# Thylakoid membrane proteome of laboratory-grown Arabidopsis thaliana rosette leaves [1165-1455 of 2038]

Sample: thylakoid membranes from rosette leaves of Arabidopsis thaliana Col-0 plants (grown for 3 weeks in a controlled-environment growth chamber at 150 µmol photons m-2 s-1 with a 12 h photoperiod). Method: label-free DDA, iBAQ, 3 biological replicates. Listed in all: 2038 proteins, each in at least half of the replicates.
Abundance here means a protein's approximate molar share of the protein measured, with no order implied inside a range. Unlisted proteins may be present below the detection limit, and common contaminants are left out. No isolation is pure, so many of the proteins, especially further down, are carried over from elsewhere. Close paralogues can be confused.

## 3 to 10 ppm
• 2-OXOGLUTARATE 2-oxoglutarate (2OG) and Fe(II)-dependent oxygenase superfamily protein
• 4CLL5 Peroxisomal OPC-8:0-CoA ligase 1
• ABCB29 ABC transporter B family member 29, chloroplastic
• ABCI6 ABC transporter I family member 6, chloroplastic
• ACD321 Alpha-crystallin domain 32.1
• ACO2 1-aminocyclopropane-1-carboxylate oxidase 2
• AGD8 Probable ADP-ribosylation factor GTPase-activating protein AGD8
• AGD9 Probable ADP-ribosylation factor GTPase-activating protein AGD9
• AGT1 Serine--glyoxylate aminotransferase
• AHASS1 Acetolactate synthase small subunit 1, chloroplastic
• AILP1 Aluminum induced protein with YGL and LRDR motifs
• AKR2A Ankyrin repeat domain-containing protein 2A
• ALBA1 Alba DNA/RNA-binding protein
• ALDH3F1 Aldehyde dehydrogenase family 3 member F1
• ALY3 THO complex subunit 4C
• AMC4/AMC5 Metacaspase-4
• AMT1-1/AMT1-4 Ammonium transporter 1 member 1
• AOC3 Allene oxide cyclase 3, chloroplastic
• AP1M2 AP-1 complex subunit mu-2
• AP4M AP-4 complex subunit mu
• APG3 Peptide chain release factor APG3, chloroplastic
• APR2 5'-adenylylsulfate reductase 2, chloroplastic
• ARASP2 Probable membrane metalloprotease ARASP2, chloroplastic
• ARGAH1/ARGAH2 Arginase 1, mitochondrial
• ASNAP2 Alpha-soluble NSF attachment protein 2
• ASP1 Aspartate aminotransferase, mitochondrial
• At1g05350 Ubiquitin-like modifier-activating enzyme 5
• At1g07360/At2g29580 Zinc finger CCCH domain-containing protein 4
• At1g12230 transaldolase
• At1g16790 At1g16790
• At1g18070 Eukaryotic peptide chain release factor GTP-binding subunit
• At1g19880 Regulator of chromosome condensation (RCC1) family protein
• At1g21080 DNAJ heat shock N-terminal domain-containing protein
• At1g26460 Pentatricopeptide repeat-containing protein At1g26460, mitochondrial
• At1g26850 Probable methyltransferase PMT2
• At1g35340 ATP-dependent protease La (LON) domain protein
• At1g35420 Carboxymethylenebutenolidase homolog
• At1g36730 Probable eukaryotic translation initiation factor 5-1
• At1g47710 Serpin-ZX
• At1g56190 Phosphoglycerate kinase 2, chloroplastic
• At1g56700 Peptidase C15, pyroglutamyl peptidase I-like protein
• At1g60000 AT1G60000 protein
• At1g61730 Probable transcription factor At1g61730
• At1g62020 Coatomer subunit alpha-1
• At1g64680 Beta-carotene isomerase D27
• At1g65270 ER membrane protein complex subunit 10
• At1g65820 Glutathione S-transferase 3, mitochondrial
• At1g66430 Probable fructokinase-6, chloroplastic
• At2g16460 Coiled-coil 90B-like protein (DUF1640)
• At2g16940 Putative splicing factor
• At2g29510 At2g29510
• At2g31390 Probable fructokinase-1
• At2g33210 Chaperonin CPN60-like 1, mitochondrial
• At2g36835 Expressed protein
• At2g40290 Eukaryotic translation initiation factor 2 subunit alpha homolog
• At2g40660 Nucleic acid-binding, OB-fold-like protein
• At2g43945 Cysteine sulfinate desulfinase/cysteine desulfurase and related enzymes
• At3g04760 Pentatricopeptide repeat-containing protein At3g04760, chloroplastic
• At3g13860 Chaperonin CPN60-like 2, mitochondrial
• At3g15090 AT3g15090/K15M2_24
• At3g19900 AT3G19900 protein
• At3g20680 AT3g20680/F3H11_7
• At3g23620 Ribosome production factor 2 homolog
• At3g24190 AT3g24190/MUJ8_17
• At3g27570 AT3g27570/MMJ24_12
• At3g28270 UPF0496 protein At3g28270
• At3g49140 Uncharacterized protein At3g49140
• At3g58140 Phenylalanine--tRNA ligase, chloroplastic/mitochondrial
• At4g10480 Nascent polypeptide-associated complex subunit alpha-like protein 4
• At4g11175 Translation initiation factor IF-1, chloroplastic
• At4g18440 Adenylosuccinate lyase
• At4g22670 FAM10 family protein At4g22670
• At4g27740 Protein yippee-like At4g27740
• At4g29670 Thioredoxin-like 2-2, chloroplastic
• At4g35785 RNA-binding (RRM/RBD/RNP motifs) family protein
• At5g12190 Splicing factor 3B subunit 6-like protein
• At5g16930 AAA-type ATPase family protein
• At5g26710 Glutamate--tRNA ligase, cytoplasmic
• At5g36230 ARM repeat superfamily protein
• At5g42850 Thioredoxin-like protein Clot
• ATJ3 Chaperone protein dnaJ 3
• ATTIM21L-2 At3g56430
• AXR4 Protein AUXIN RESPONSE 4
• BPL1 Putative RRM-containing protein
• BRR2A DExH-box ATP-dependent RNA helicase DExH12
• CAS1 Cycloartenol synthase
• CBSDUFCH2/CBSDUFCH1 DUF21 domain-containing protein At1g55930, chloroplastic
• CCR1 Cinnamoyl-CoA reductase 1
• CCS1 Cytochrome c biogenesis protein CCS1, chloroplastic
• CDKA-1 Cyclin-dependent kinase A-1
• CFBP1 Fructose-1,6-bisphosphatase 1, chloroplastic
• CGL160 Protein CONSERVED ONLY IN THE GREEN LINEAGE 160, chloroplastic
• CHI1 Chalcone--flavanone isomerase 1
• CHI3 Probable chalcone--flavanone isomerase 3
• CHUP1 Protein CHUP1, chloroplastic
• CIP1 COP1-interactive protein 1
• CIPK26 CBL-interacting serine/threonine-protein kinase 26
• CLB Calcium-dependent lipid-binding protein
• CLMP1 Protein CLMP1
• CLO/GFL 110 kDa U5 small nuclear ribonucleoprotein component CLO
• CLPF Clp protease adapter protein ClpF, chloroplastic
• CLPP3 ATP-dependent Clp protease proteolytic subunit 3, chloroplastic
• CLPP5 ATP-dependent Clp protease proteolytic subunit 5, chloroplastic
• CLPR3 ATP-dependent Clp protease proteolytic subunit-related protein 3, chloroplastic
• CLPT2 ATP-dependent Clp protease ATP-binding subunit CLPT2, chloroplastic
• CML13/CML14 Probable calcium-binding protein CML13
• COX5B-2 Cytochrome c oxidase subunit 5b-2, mitochondrial
• CPN10-2 10 kDa chaperonin 2, chloroplastic
• CRWN1 Protein CROWDED NUCLEI 1
• CSP41A Chloroplast stem-loop binding protein of 41 kDa a, chloroplastic
• CSY3 Citrate synthase 3, peroxisomal
• CTF2A FAD/NAD(P)-binding oxidoreductase family protein
• CYP71B28 Cytochrome P450 71B28
• CYP79F1 Dihomomethionine N-hydroxylase
• CYP83B1 Cytochrome P450 83B1
• DAPB1/DAPB2 4-hydroxy-tetrahydrodipicolinate reductase 1, chloroplastic
• DDI1 Protein DNA-DAMAGE INDUCIBLE 1
• DEK4 DEK domain-containing chromatin-associated protein 4
• DIM Delta(24)-sterol reductase
• DRG3 Developmentally-regulated G-protein 3
• DY1 Thermosome subunit gamma
• E1 ALPHA Pyruvate dehydrogenase E1 component subunit alpha-1, mitochondrial
• ECHIA Probable enoyl-CoA hydratase 1, peroxisomal
• ECI2 Enoyl-CoA delta isomerase 2, peroxisomal
• EGY1 Probable zinc metalloprotease EGY1, chloroplastic
• EIF5B1 Eukaryotic translation initiation factor 5B
• EMB86 Alanine--tRNA ligase, chloroplastic/mitochondrial
• ENODL2 Early nodulin-like protein 2
• ERD3 Probable methyltransferase PMT21
• F17A17.1 Putative ribulose-1,5-bisphosphate carboxylase/oxygenase small subunit N-methyltransferase I
• FAB2 Stearoyl-[acyl-carrier-protein] 9-desaturase 7, chloroplastic
• FACE1 CAAX prenyl protease 1 homolog
• FAD7/FAD8 sn-2 acyl-lipid omega-3 desaturase (ferredoxin), chloroplastic
• FAMT Farnesoic acid carboxyl-O-methyltransferase
• FBA3 Fructose-bisphosphate aldolase 3, chloroplastic
• FDH 3-ketoacyl-CoA synthase 10
• FHY1 Flavin mononucleotide hydrolase 1, chloroplatic
• FTSH12 ATP-dependent zinc metalloprotease FTSH 12, chloroplastic
• FTSZ2-2 Cell division protein FtsZ homolog 2-2, chloroplastic
• GAPA2 Glyceraldehyde-3-phosphate dehydrogenase GAPA2, chloroplastic
• GBPL3 Guanylate-binding family protein
• GDI1/At5g09550 Guanosine nucleotide diphosphate dissociation inhibitor 1
• GRXS15 Monothiol glutaredoxin-S15, mitochondrial
• GRXS16 Bifunctional monothiol glutaredoxin-S16, chloroplastic
• GSTL2 Glutathione S-transferase L2, chloroplastic
• GWD3 Phosphoglucan, water dikinase, chloroplastic
• HEMA1 Glutamyl-tRNA reductase 1, chloroplastic
• HINT1 Adenylylsulfatase HINT1
• HIT4 Protein HEAT INTOLERANT 4
• HLB1 Protein HLB1
• IDH1/IDH3 Isocitrate dehydrogenase [NAD] regulatory subunit 1, mitochondrial
• IDH5 Isocitrate dehydrogenase [NAD] catalytic subunit 5, mitochondrial
• IF3-4 Translation initiation factor IF3-4, chloroplastic
• IMPL1 Phosphatase IMPL1, chloroplastic
• ISE2 DExH-box ATP-dependent RNA helicase DExH15 chloroplastic
• ISE4 RuvB-like helicase
• ISPH 4-hydroxy-3-methylbut-2-enyl diphosphate reductase, chloroplastic
• KCR1 Very-long-chain 3-oxoacyl-CoA reductase 1
• KLCR1 Protein KINESIN LIGHT CHAIN-RELATED 1
• LACS6 Long chain acyl-CoA synthetase 6, peroxisomal
• LACS8 Long chain acyl-CoA synthetase 8
• LPAT2 1-acyl-sn-glycerol-3-phosphate acyltransferase 2
• LTA3 Dihydrolipoyllysine-residue acetyltransferase component 1 of pyruvate dehydrogenase complex, mitochondrial
• MIC60 MICOS complex subunit MIC60, mitochondrial
• MOD1 Enoyl-[acyl-carrier-protein] reductase [NADH], chloroplastic
• MORF2 Multiple organellar RNA editing factor 2, chloroplastic
• MPK6 Mitogen-activated protein kinase 6
• MQN23.20 Transmembrane protein
• MRH10.6 Nuclear transport factor 2 (NTF2) family protein with RNA binding (RRM-RBD-RNP motifs) domain-containing protein
• MSL1 Mechanosensitive ion channel protein 1, mitochondrial
• MURE UDP-N-acetylmuramoyl-L-alanyl-D-glutamate--2,6-diaminopimelate ligase MurE homolog, chloroplastic
• MXC17.8 AT5g24690/MXC17_8
• NAA15 N-terminal acetyltransferase A complex auxiliary subunit NAA15
• NAP1;3 Nucleosome assembly protein 1;3
• NDB2 External alternative NAD(P)H-ubiquinone oxidoreductase B2, mitochondrial
• NQR ARP protein
• NRPB5A DNA-directed RNA polymerases II and IV subunit 5A
• NTRC NADPH-dependent thioredoxin reductase 3
• NUP155 Nuclear pore complex protein NUP155
• OASB Cysteine synthase, chloroplastic/chromoplastic
• OST3B Probable dolichyl-diphosphooligosaccharide--protein glycosyltransferase subunit 3B
• OTU2 OVARIAN TUMOR DOMAIN-containing deubiquitinating enzyme 2
• OVA3 Glutamate--tRNA ligase, chloroplastic/mitochondrial
• PAA2 Copper-transporting ATPase PAA2, chloroplastic
• PAC1 Proteasome subunit alpha type-4-A
• PAE1 Proteasome subunit alpha type-5-A
• PAG1 Proteasome subunit alpha type-3
• PAI1/PAI3/PAI2 N-(5'-phosphoribosyl)anthranilate isomerase 1, chloroplastic
• PAM71-HL Protein PAM71-homolog, chloroplastic
• PAP5 Probable plastid-lipid-associated protein 5, chloroplastic
• PATL3 Patellin-3
• PAWH2 Tryptophan RNA-binding attenuator protein-like protein
• PBA1 Proteasome subunit beta type-6
• PBG1 Proteasome subunit beta type-4
• PDAT1 Phospholipid:diacylglycerol acyltransferase 1
• PDE338 Protein PIGMENT DEFECTIVE 338, chloroplastic
• PDIL1-3 Protein disulfide isomerase-like 1-3
• PDX13 Pyridoxal 5'-phosphate synthase subunit PDX1.3
• PECT1 Ethanolamine-phosphate cytidylyltransferase
• PER42 Peroxidase 42
• PES1 Phytyl ester synthase 1, chloroplastic
• PFK7/PFK3 ATP-dependent 6-phosphofructokinase 7
• PGDH2 D-3-phosphoglycerate dehydrogenase 2, chloroplastic
• PGM48 Plastoglobule-localized metallopeptidase 48, chloroplastic
• PGPS1 CDP-diacylglycerol--glycerol-3-phosphate 3-phosphatidyltransferase 1, chloroplastic/mitochondrial
• PHB1 Prohibitin-1, mitochondrial
• PIP2-6 Probable aquaporin PIP2-6
• PMI1 Protein PLASTID MOVEMENT IMPAIRED 1
• PMP AT3g24160/MUJ8_16
• POP2 Gamma-aminobutyrate transaminase POP2, mitochondrial
• PSP Phosphoserine phosphatase, chloroplastic
• PTAC17 At1g80480
• PTAC2 Pentatricopeptide repeat-containing protein At1g74850, chloroplastic
• PTC52 Protochlorophyllide-dependent translocon component 52, chloroplastic
• PUMPKIN Uridylate kinase PUMPKIN, chloroplastic
• PURA Adenylosuccinate synthetase, chloroplastic
• PUX10 Plant UBX domain-containing protein 10
• PVA11 Vesicle-associated protein 1-1
• PVA12 Vesicle-associated protein 1-2
• PYRD Dihydroorotate dehydrogenase (quinone), mitochondrial
• QUA3 Probable pectin methyltransferase QUA3
• RABA1B Ras-related protein RABA1b
• RABA5A Ras-related protein RABA5a
• RABB1B Ras-related protein RABB1b
• RABF2B/RABF2A Ras-related protein RABF2b
• RABG3A Ras-related protein RABG3a
• RAD52-1 DNA repair RAD52-like protein 1, mitochondrial
• RANBP1A/RANBP1C Ran-binding protein 1 homolog a
• RBSK Ribokinase
• REC1 Protein REDUCED CHLOROPLAST COVERAGE 1
• REM19 B3 domain-containing protein REM19
• RH11 DEAD-box ATP-dependent RNA helicase 11
• RH14 DEAD-box ATP-dependent RNA helicase 14
• RH6/RH12 DEAD-box ATP-dependent RNA helicase 6
• RPL13 Large ribosomal subunit protein uL13c
• RPL7D Large ribosomal subunit protein uL30w
• RPN6 26S proteasome non-ATPase regulatory subunit 11 homolog
• rpoB DNA-directed RNA polymerase subunit beta
• RPT1A 26S proteasome regulatory subunit 7 homolog A
• RPT4B/RPT4A 26S proteasome regulatory subunit S10B homolog B
• RPT5A/RPT5B 26S proteasome regulatory subunit 6A homolog A
• RRF Ribosome-recycling factor, chloroplastic
• RS40 Serine/arginine-rich splicing factor RS40
• SAHH1/SAHH2 Adenosylhomocysteinase 1
• SAP130B/SAP130A Spliceosome-associated protein 130 B
• SCP2 Sterol carrier protein 2
• SDP Nucleic acid-binding, OB-fold-like protein
• SEC13A/SEC13B Protein transport protein SEC13 homolog A
• SEC24A Protein transport protein SEC24 A
• SES1 Nucleophosmin
• SGT1A Protein SGT1 homolog A
• SKIP SNW/SKI-interacting protein
• SKL2 Probable inactive shikimate kinase like 2, chloroplastic
• SLY1 SEC1 family transport protein SLY1
• SOT16 Cytosolic sulfotransferase 16
• SOT18 Cytosolic sulfotransferase 18
• SOUL-1 SOUL heme-binding family protein
• SPP Stromal processing peptidase, chloroplastic
• SPS1 Sucrose-phosphate synthase 1
• SSL10 Protein STRICTOSIDINE SYNTHASE-LIKE 10
• SSL3 Protein STRICTOSIDINE SYNTHASE-LIKE 3
• SSL7 Protein STRICTOSIDINE SYNTHASE-LIKE 7
• STL2P SEC12-like protein 2
• STR1 Thiosulfate/3-mercaptopyruvate sulfurtransferase 1, mitochondrial
• STR2 Thiosulfate/3-mercaptopyruvate sulfurtransferase 2
• STT3A Dolichyl-diphosphooligosaccharide--protein glycosyltransferase subunit STT3A
• SUN1 SUN domain-containing protein 1
• SYT1 Synaptotagmin-1
• T20N10_10 Ribosomal protein L1p/L10e family
• T22K7_10 Nicalin
• T32M21_200 AT5g04600/T32M21_200
• T7M13.8 Alpha/beta-Hydrolases superfamily protein
• TMN11 Transmembrane 9 superfamily member 11
• TMN7 Transmembrane 9 superfamily member 7
• TMN8 Transmembrane 9 superfamily member 8
• TOPTELOMERE.1 Retinal-binding protein
• TPR4 Tetratricopeptide repeat (TPR)-like superfamily protein
• TRAPPC8 Tetratricopeptide repeat (TPR)-like superfamily protein
• TRN1 Transportin-1
• TS1 Threonine synthase 1, chloroplastic
• U2A' U2 small nuclear ribonucleoprotein A'
• UBP6 Ubiquitin carboxyl-terminal hydrolase 6
• UGT72B1 UDP-glycosyltransferase 72B1
• UGT74B1 UDP-glycosyltransferase 74B1
• VCS Enhancer of mRNA-decapping protein 4
• VHA-B2 V-type proton ATPase subunit B2
• VLN2 Villin-2
• VLN3 Villin-3
• WAK1 Wall-associated receptor kinase 1
• WDL4 Protein WVD2-like 4
• YKT61 VAMP-like protein YKT61